Sus scrofa DAPK3 (Death associated protein kinase 3) [A0A5G2RIF1]

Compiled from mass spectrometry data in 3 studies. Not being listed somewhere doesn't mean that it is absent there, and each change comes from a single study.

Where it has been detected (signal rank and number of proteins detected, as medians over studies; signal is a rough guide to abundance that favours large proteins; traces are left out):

* artery — #1400 of 2100 (1 study)
* anterior pituitary cells — #2500 of 6400 (1 study)
* pancreatic ductal organoids — #4100 of 8300 (1 study)